# Thioredoxin like 1 (TXNL1), Chlorocebus sabaeus

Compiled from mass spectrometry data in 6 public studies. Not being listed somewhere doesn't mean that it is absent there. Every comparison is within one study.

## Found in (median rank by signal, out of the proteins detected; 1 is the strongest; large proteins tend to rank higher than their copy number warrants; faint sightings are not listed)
COS-7 cells; no. 780 of 7900 (1 study)
Vero E6 cells (Chlorocebus sabaeus with Severe acute respiratory syndrome coronavirus 2); no. 870 of 4300 (5 studies, 430 to 2700)
Vero E6 cells; no. 1700 of 5100 (2 studies, 970 to 2500)